Title: GLYMA_08G180000 Chlorophyll a-b binding protein, chloroplastic in Glycine max [I1KUE5]

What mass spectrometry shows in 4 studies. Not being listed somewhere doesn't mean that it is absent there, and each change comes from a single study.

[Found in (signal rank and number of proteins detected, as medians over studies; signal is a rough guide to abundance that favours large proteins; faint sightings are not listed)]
  leaf — rank 69 of 1800 (3 studies, 30 to 220)
  leaf (Glycine max with Tetranychus urticae) — rank 71 of 840 (1 study)
  root — rank 1700 of 5500 (1 study)